== GOLIM4 (Uncharacterized protein) in Gallus gallus ==

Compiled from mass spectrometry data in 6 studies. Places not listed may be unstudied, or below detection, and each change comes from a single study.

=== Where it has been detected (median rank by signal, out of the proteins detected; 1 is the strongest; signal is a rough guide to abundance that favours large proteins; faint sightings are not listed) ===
bursa of Fabricius (Gallus gallus with Reticuloendotheliosis virus)  no. 1500 of 5600 (1 study)
embryonic fibroblasts  no. 1200 of 2300 (1 study)
midbrain  no. 2600 of 5800 (1 study)
chondrogenic micromass culture  no. 3600 of 5900 (1 study)
liver  no. 3700 of 5300 (1 study)

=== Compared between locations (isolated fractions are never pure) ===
Gallus gallus embryo cells | migrasomes (collagen) vs cell body | 4.4x higher (n=3)